Title: LPC O-16:2

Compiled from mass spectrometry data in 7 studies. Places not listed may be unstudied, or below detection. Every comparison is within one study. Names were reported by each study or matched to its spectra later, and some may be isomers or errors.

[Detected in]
left ventricle (Homo sapiens)  2 studies
skeletal muscle (Danio rerio)  1 study
bone (Homo sapiens)  1 study
superior frontal grey matter (Homo sapiens)  1 study
superior frontal white matter (Homo sapiens)  1 study
superior parietal grey matter (Homo sapiens)  1 study
superior parietal white matter (Homo sapiens)  1 study
mPDAC1 cells (Mus musculus)  1 study
pancreatic cancer cells (Mus musculus)  1 study
bone marrow-derived macrophages (Mus musculus)  1 study

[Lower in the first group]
LPS plus IFNγ vs untreated — bone marrow-derived macrophages from mice — 5.3-fold (n=4)